## Cysteine desulfurase (iscS1), Clostridioides difficile [Q189U9]

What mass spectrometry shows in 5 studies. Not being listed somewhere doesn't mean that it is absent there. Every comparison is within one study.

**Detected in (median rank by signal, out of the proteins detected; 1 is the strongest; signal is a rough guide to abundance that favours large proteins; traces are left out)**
  spores | no. 300 of 1100 (1 study)
  cultured cells (Clostridioides difficile with Agathobacter rectalis) | no. 490 of 1700 (1 study)
  cultured cells | no. 600 of 1600 (3 studies, 450 to 690)

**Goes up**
  spores vs vegetative cells [spores of Clostridioides difficile 630 vs vegetative cells of Clostridioides difficile 630 grown in culture]: 2.5x (n=3)